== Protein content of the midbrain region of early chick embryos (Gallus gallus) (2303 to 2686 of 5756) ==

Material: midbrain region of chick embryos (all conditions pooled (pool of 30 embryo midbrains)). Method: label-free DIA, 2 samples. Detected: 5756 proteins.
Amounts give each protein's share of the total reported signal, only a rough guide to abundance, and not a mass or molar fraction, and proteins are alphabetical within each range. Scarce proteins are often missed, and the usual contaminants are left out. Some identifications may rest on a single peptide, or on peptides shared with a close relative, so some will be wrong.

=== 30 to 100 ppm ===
A0A1D5P5W8 (Uncharacterized protein); A0A1D5P9S3 (THUMP domain-containing protein); A0A1D5PDJ8 (Corrinoid adenosyltransferase); A0A1D5PFW3 (Splicing regulatory glutamic acid and lysine rich protein 1); A0A1D5PNX5 (Granulin precursor); A0A1D5PQW7 (Uncharacterized protein); A0A1L1RVT7 (Uncharacterized protein); A0A3Q2TSE9 (Thioredoxin interacting protein); A0A3Q2TUG0 (cwf21 domain-containing protein); A0A3Q2U3J4 (Uncharacterized protein); A0A3Q2U3N4 (Glycine hydroxymethyltransferase); A0A3Q2U4N3 (Porcupine O-acyltransferase); A0A3Q2U7B6 (Synaptophysin); A0A3Q2U7J0 (Protein FAM136A); A0A3Q2UBB9 (DRBM domain-containing protein); A0A3Q2UBQ4 (Protein-serine/threonine phosphatase).
A0A3Q2UFU4 (Uncharacterized protein); AATF (Protein AATF); ABHD10 (AB hydrolase-1 domain-containing protein); ABR (Active breakpoint cluster region-related protein); ACSL3 (AMP-binding domain-containing protein); ACTR6 (Actin-related protein 6); AGO3 (Protein argonaute-3); AGRN (Agrin); ALDH6A1 (Aldedh domain-containing protein); AMACR (Uncharacterized protein); AMDHD2 (N-acetylglucosamine-6-phosphate deacetylase); ANXA11 (Annexin); AP1M1 (AP-1 complex subunit mu-1); APAF1 (Apoptotic protease-activating factor 1); APP (Amyloid-beta A4 protein); AQR (Uncharacterized protein).
ARHGAP8 (Uncharacterized protein); ARID1A (ARID domain-containing protein); ARID1B (ARID domain-containing protein); ARID2 (Uncharacterized protein); ARID3A (Uncharacterized protein); ARVCF (Uncharacterized protein); ASH2L (B30.2/SPRY domain-containing protein); ATF7IP (Activating transcription factor 7-interacting protein 1); ATL2 (GB1/RHD3-type G domain-containing protein); ATP23 (Mitochondrial inner membrane protease ATP23); ATP6V0D1 (V-type proton ATPase subunit); ATPAF2 (Uncharacterized protein); AURKB (Aurora kinase); BCAS2 (Pre-mRNA-splicing factor SPF27); BCKDHA (2-oxoisovalerate dehydrogenase subunit alpha); BCL7B (Uncharacterized protein).
BET1 (t-SNARE coiled-coil homology domain-containing protein); C14H7orf50 (Uncharacterized protein); C2H6orf52 (tRNA selenocysteine 1-associated protein 1); CAMLG (Guided entry of tail-anchored proteins factor); CARNMT1 (Carnosine N-methyltransferase); CASP7 (Caspase-7); CASP8 (Uncharacterized protein); CCDC51 (Uncharacterized protein); CD99 (Uncharacterized protein); CDC123 (Cell division cycle protein 123 homolog); CDC40 (Uncharacterized protein); CDC45 (Uncharacterized protein); CDH11 (Cadherin-11); CDK2AP1 (Uncharacterized protein); CDKN2AIP (Uncharacterized protein); CECR2 (Bromo domain-containing protein).
CENPE (Kinesin motor domain-containing protein); CHMP3 (Uncharacterized protein); CHSY1 (Hexosyltransferase); CIT (Citron Rho-interacting kinase); CLDN1 (Claudin); CLIP1 (CAP-Gly domain-containing linker protein 1); CNOT11 (CCR4-NOT transcription complex subunit 11); COG5 (Conserved oligomeric Golgi complex subunit 5); COPS7B (PCI domain-containing protein); COQ5 (2-methoxy-6-polyprenyl-1,4-benzoquinol methylase, mitochondrial); COQ9 (Ubiquinone biosynthesis protein); CORO7 (Coronin); COX7A2L (Uncharacterized protein); COX7B (Uncharacterized protein); CPSF3 (Uncharacterized protein); CSK (Tyrosine-protein kinase).
CTSH (Uncharacterized protein); CTTN (SH3 domain-containing protein); CUL2 (CULLIN_2 domain-containing protein); CUL4A (CULLIN_2 domain-containing protein); CUL4B (CULLIN_2 domain-containing protein); CWC15 (Uncharacterized protein); CYB5A (Cytochrome b5); CZH9orf64 (Queuosine salvage protein); DCTN5 (Uncharacterized protein); DDA1 (DET1- and DDB1-associated protein 1); DDX20 (RNA helicase); DEGS1 (Sphingolipid delta(4)-desaturase DES1); DER (D-erythrulose reductase); DHCR7 (Uncharacterized protein); DHX30 (RNA helicase); DIMT1 (rRNA adenine N(6)-methyltransferase).
DKK3 (Dickkopf-related protein 3); DLG1 (Uncharacterized protein); DLG3 (Uncharacterized protein); DLGAP4 (Uncharacterized protein); DMAP1 (Uncharacterized protein); DNAJC8 (J domain-containing protein); DPM1 (Dolichol-phosphate mannosyltransferase subunit 1); DPYSL4 (Amidohydro-rel domain-containing protein); ECE-1 (Endothelin-converting enzyme 1); ECI2 (ACB domain-containing protein); ELAC2 (ElaC homolog protein 2); ELMO2 (ELMO domain-containing protein); EMC3 (ER membrane protein complex subunit 3); EMG1 (Uncharacterized protein); EPB41L3 (FERM domain-containing protein); EPHB3 (Ephrin type-B receptor 3).
EPN2 (ENTH domain-containing protein); EPS15L1 (Uncharacterized protein); ERAL1 (GTPase Era, mitochondrial); ERI3 (Exonuclease domain-containing protein); ERO1A (Uncharacterized protein); EXOSC8 (Ribosomal RNA-processing protein 43); F1NG23 (Uncharacterized protein); FAF1 (UBX domain-containing protein); FAM120C (Uncharacterized protein); FAM175B (MPN domain-containing protein); FAM210A (Protein FAM210A); FAM91A1 (Uncharacterized protein); FAM98B (Uncharacterized protein); FANCD2 (Uncharacterized protein); FARP1 (FERM, ARHGEF and pleckstrin domain-containing protein 1); FBLN1 (Fibulin-1).
FKBP11 (Peptidylprolyl isomerase); FLII (Uncharacterized protein); FLOT1 (Flotillin); GID8 (Glucose-induced degradation protein 8 homolog); GLTSCR2 (Ribosome biogenesis protein NOP53); GLUL (Glutamine synthetase); GOLIM4 (Uncharacterized protein); GTF2B (General transcription factor TFIIB); GTPBP10 (Uncharacterized protein); HACD2 (Very-long-chain (3R)-3-hydroxyacyl-CoA dehydratase); HAGH (Hydroxyacylglutathione hydrolase, mitochondrial); HAPLN1 (Hyaluronan and proteoglycan link protein 1); HGS (Hepatocyte growth factor-regulated tyrosine kinase substrate); HPF1 (Uncharacterized protein); HSD17B11 (Uncharacterized protein); HSD17B4 (Uncharacterized protein).
HSPA14 (Heat shock 70 kDa protein 14); HYI (AP_endonuc_2 domain-containing protein); IGF2BP2 (Uncharacterized protein); IGF2R (Uncharacterized protein); IGSF3 (Uncharacterized protein); INCENP (Inner centromere protein); INTS11 (Integrator complex subunit 11); INTS3 (Ints3_N domain-containing protein); INTS5 (INTS5_C domain-containing protein); INTS7 (Integrator complex subunit 7); INTS9 (Integrator complex subunit 9); ITGB1 (Integrin beta); KDM5A ([Histone H3]-trimethyl-L-lysine(4) demethylase); KIF1A (Uncharacterized protein); L3MBTL2 (Lethal(3)malignant brain tumor-like protein 2); LACTB2 (Beta-lactamase-like protein 2).
LAMA1 (Uncharacterized protein); LARP4B (HTH La-type RNA-binding domain-containing protein); LCMT1 ([Phosphatase 2A protein]-leucine-carboxy methyltransferase 1); LEO1 (RNA polymerase-associated protein LEO1); LIG3 (DNA ligase); LMF2 (Lipase maturation factor 2); LOC100859302 (TFIIS N-terminal domain-containing protein); LOC101751687 (RanBP2-type domain-containing protein); LOC107050412 (Isochorismatase domain-containing protein); LOC107056877 (AB hydrolase-1 domain-containing protein); LOC424109 (Uncharacterized protein); LOC426220 (Uncharacterized protein); LPCAT1 (Uncharacterized protein); LSG1 (Large subunit GTPase 1 homolog); LSM14A (Uncharacterized protein); LSP1P1 (Lymphocyte-specific protein 1 pseudo 1).
LTN1 (E3 ubiquitin-protein ligase listerin); MAD1L1 (Uncharacterized protein); MAOA (Amino_oxidase domain-containing protein); MAP2K6 (Protein kinase domain-containing protein); MAP4K4 (Uncharacterized protein); MAPK3 (Mitogen-activated protein kinase); MAPK8 (Stress-activated protein kinase JNK); MCAM (Uncharacterized protein); MCCC1 (Uncharacterized protein); ME1 (Malic enzyme); MED14 (Mediator of RNA polymerase II transcription subunit 14); MELK (Maternal embryonic leucine zipper kinase); METTL2 (tRNA N(3)-cytidine methyltransferase METTL2); MFAP1 (Microfibrillar-associated protein 1); MIA3 (SH3 domain-containing protein); MIEN1 (Uncharacterized protein).
MLF2 (Uncharacterized protein); MMGT1 (Membrane magnesium transporter); MOB3A (Uncharacterized protein); MOB4 (MOB-like protein phocein); MPC2 (Mitochondrial pyruvate carrier); MRGBP (Uncharacterized protein); MRPL14 (Uncharacterized protein); MRPL2 (60S ribosomal protein L8); MRPL23 (Uncharacterized protein); MRPL39 (TGS domain-containing protein); MRPL46 (MRP-L46 domain-containing protein); MRPS17 (Uncharacterized protein); MRPS31 (28S ribosomal protein S31, mitochondrial); MTAP (S-methyl-5'-thioadenosine phosphorylase); MTARC1 (MOSC domain-containing protein); MTFP1 (Mitochondrial 18 kDa protein).
MTIF2 (Tr-type G domain-containing protein); MTURN (Maturin); MYO1B (Uncharacterized protein); NAA35 (N-alpha-acetyltransferase 35, NatC auxiliary subunit); NACAD (NAC-A/B domain-containing protein); NADK2 (NAD kinase 2, mitochondrial); NADSYN1 (Glutamine-dependent NAD(+) synthetase); NARS2 (Asparagine--tRNA ligase); NBEA (Neurobeachin); NDUFA6 (NADH dehydrogenase [ubiquinone] 1 alpha subcomplex subunit 6); NDUFAF4 (NADH dehydrogenase [ubiquinone] 1 alpha subcomplex assembly factor 4); NID2 (Uncharacterized protein); NIPSNAP1 (NIPSNAP domain-containing protein); NKRF (Uncharacterized protein); NLE1 (Notchless protein homolog 1); NOL10 (Nucleolar protein 10).
NPC2 (Epididymal secretory protein E1); NRBP1 (Protein kinase domain-containing protein); NUBP1 (Cytosolic Fe-S cluster assembly factor NUBP1); NUDT2 (Bis(5'-nucleosyl)-tetraphosphatase [asymmetrical]); NUF2 (Kinetochore protein Nuf2); NVL (Uncharacterized protein); OGFR (OGFr_N domain-containing protein); OSTF1 (Osteoclast-stimulating factor 1); OTUD4 (Ubiquitinyl hydrolase 1); OXCT1 (Succinyl-CoA:3-ketoacid-coenzyme A transferase); PARN (Poly(A)-specific ribonuclease PARN); PAXBP1 (Uncharacterized protein); PBK (Protein kinase domain-containing protein); PBRM1 (Protein polybromo-1); PDLIM1 (Uncharacterized protein); PDLIM4 (PDZ and LIM domain protein 4).
PDLIM7 (PDZ and LIM domain protein 7); PDXK (Pyridoxal kinase); PFDN5 (Uncharacterized protein); PGGT1B (Geranylgeranyl transferase type I subunit beta); PIP4K2B (PIPK domain-containing protein); PLOD1 (Procollagen-lysine,2-oxoglutarate 5-dioxygenase 1); PLXNA1 (Sema domain-containing protein); PODXL (Podocalyxin); POLD3 (DNA polymerase delta subunit 3); POLE3 (CBFD_NFYB_HMF domain-containing protein); POLR1A (DNA-directed RNA polymerase subunit); POLR2D (RPOL4c domain-containing protein); POLR2L (DNA-directed RNA polymerases I, II, and III subunit RPABC5); POLR3A (DNA-directed RNA polymerase III subunit RPC1); PPIP5K2 (Inositol hexakisphosphate and diphosphoinositol-pentakisphosphate kinase); PPP2R5C (Serine/threonine protein phosphatase 2A regulatory subunit).
PPP3R1 (Protein phospatase 3 regulatory subunit B alpha isoform type 1); PPP4R3A (SMK-1 domain-containing protein); PPP6C (Serine/threonine-protein phosphatase); PPT1 (Palmitoyl-protein hydrolase 1); PRIM1 (DNA primase); PRIM2 (DNA primase large subunit); PRKAA1 (Acetyl-CoA carboxylase kinase); PRKAG2 (Uncharacterized protein); PROSC (Pyridoxal phosphate homeostasis protein); PRPF39 (Uncharacterized protein); PTN (Pleiotrophin); PTRH2 (Aminoacyl-tRNA hydrolase); PWP1 (Uncharacterized protein); PYCRL (Pyrroline-5-carboxylate reductase); Q90773 (Protein CEPU-1); Rab27a (Small monomeric GTPase).
RAB2B (Uncharacterized protein); RABEPK (Rab9 effector protein with kelch motifs); RABL6 (Uncharacterized protein); RAE1 (Rae1 protein homolog); RALB (Small monomeric GTPase); RASA2 (Uncharacterized protein); RBFOX2 (RNA binding protein fox-1 homolog 2); RBM14 (Uncharacterized protein); RBP5 (Uncharacterized protein); RBSN (Uncharacterized protein); RDH11 (Uncharacterized protein); REEP5 (Receptor expression-enhancing protein); REPS1 (Uncharacterized protein); RFC3 (AAA domain-containing protein); RHOT2 (Mitochondrial Rho GTPase 2); RHPN2 (Uncharacterized protein).
RMDN1 (Uncharacterized protein); RNASET2 (Uncharacterized protein); ROCK1 (Rho-associated protein kinase); RPAP1 (Uncharacterized protein); RPS19BP1 (Active regulator of SIRT1); RPS6KB2 (Ribosomal protein S6 kinase); RRAGC (Ras-related GTP-binding protein); RRP15 (RRP15-like protein); RUFY1 (Uncharacterized protein); RWDD4 (RWD domain-containing protein); SBNO1 (Protein strawberry notch homolog 1); SCAF8 (Uncharacterized protein); SCARB2 (Uncharacterized protein); SCIN (Scinderin); SDAD1 (Protein SDA1); SEC31B (Uncharacterized protein).
SETD7 (Histone-lysine N-methyltransferase SETD7); SFXN1 (Sidoreflexin); SH3GLB2 (Endophilin-B2); SH3KBP1 (Uncharacterized protein); SIRT2 (Deacetylase sirtuin-type domain-containing protein); SLC25A20 (Uncharacterized protein); SMAD5 (Mothers against decapentaplegic homolog 5); SMARCAD1 (Uncharacterized protein); SMARCD2 (SWIB/MDM2 domain-containing protein); SMCHD1 (SMC hinge domain-containing protein); SNX11 (PX domain-containing protein); SNX4 (PX domain-containing protein); SOAT1 (O-acyltransferase); SORT1 (VPS10 domain-containing protein); SOX2 (Transcription factor SOX-2); SP1 (Uncharacterized protein).
SPPL2A (Uncharacterized protein); SRPRA (SRP54 domain-containing protein); SSU72 (RNA polymerase II subunit A C-terminal domain phosphatase SSU72); ST14 (Suppressor of tumorigenicity 14 protein homolog); STAT1 (Signal transducer and activator of transcription); STX5 (t-SNARE coiled-coil homology domain-containing protein); SUDS3 (Uncharacterized protein); SUGP2 (Uncharacterized protein); SUGT1 (Uncharacterized protein); SUPV3L1 (ATP-dependent RNA helicase SUPV3L1, mitochondrial); SURF1 (Surfeit locus protein 1); TAF2 (Transcription initiation factor TFIID subunit 2); TARSL2 (Threonyl-tRNA synthetase); TBC1D10A (Rab-GAP TBC domain-containing protein); TBCD (Tubulin-specific chaperone D); TCEA2 (Transcription elongation factor).
TDRD5 (Tudor domain-containing protein 5); THG1L (tRNA(His) guanylyltransferase); TIPRL (TIP41-like protein); TMA16 (Translation machinery-associated protein 16); TMEM165 (GDT1 family protein); TMTC3 (Dolichyl-phosphate-mannose--protein mannosyltransferase); TNFAIP8L1 (Tumor necrosis factor alpha-induced protein 8-like protein 1); TNRC6B (Uncharacterized protein); TOLLIP (Toll-interacting protein); TOP2B (DNA topoisomerase 2-beta); TOR1AIP1 (Uncharacterized protein); TPMT (Thiopurine S-methyltransferase); TPPP3 (Tubulin polymerization-promoting protein family member 3); TPRG1L (HSac2 domain-containing protein); TPX2 (Uncharacterized protein); TSSC1 (Uncharacterized protein).
TSSC4 (Protein TSSC4); TUBGCP2 (Gamma-tubulin complex component); UBE2F (NEDD8-conjugating enzyme UBE2F); UBE4A (U-box domain-containing protein); UBN2 (Uncharacterized protein); UFD1L (Ubiquitin fusion-degradation 1-like protein); UFL1 (E3 UFM1-protein ligase 1); UPF2 (Uncharacterized protein); UPF3B (Smg4_UPF3 domain-containing protein); USP15 (Ubiquitin carboxyl-terminal hydrolase); USP28 (Ubiquitin carboxyl-terminal hydrolase 28); UTP20 (DRIM domain-containing protein); UTP25 (U3 small nucleolar RNA-associated protein 25 homolog); VAPB (MSP domain-containing protein); VMP1 (Uncharacterized protein); VPS16 (Vacuolar protein sorting-associated protein 16 homolog).
VPS33A (Uncharacterized protein); VPS37C (VPS37 C-terminal domain-containing protein); WAC (WW domain-containing protein); WAPL (WAPL domain-containing protein); WDR4 (tRNA (guanine-N(7)-)-methyltransferase non-catalytic subunit WDR4); WDR44 (WD repeat-containing protein 44); WDR76 (WD repeat-containing protein 76); WHSC1 (Uncharacterized protein); WLS (Protein wntless homolog); WNK1 (Non-specific serine/threonine protein kinase); Xirp1 (Xin actin-binding repeat-containing protein 1); YY2 (Uncharacterized protein); ZC3H11A (Zinc finger CCCH domain-containing protein 11A); ZFR2 (DZF domain-containing protein); ZNF512 (Uncharacterized protein); ZNF609 (C2H2-type domain-containing protein).